== EF-hand domain-containing protein (GLYMA_10G189900), Glycine max ==

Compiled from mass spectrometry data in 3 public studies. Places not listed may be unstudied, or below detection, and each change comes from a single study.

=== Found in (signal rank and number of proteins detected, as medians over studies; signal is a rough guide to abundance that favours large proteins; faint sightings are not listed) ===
  alternative protein food  #37 of 4300 (1 study)
  tofu  #39 of 1300 (1 study)
  tempeh (microbial community with Glycine max)  #46 of 1100 (1 study)
  miso (microbial community with Glycine max)  #64 of 1200 (1 study)
  soy milk  #62 of 160 (1 study)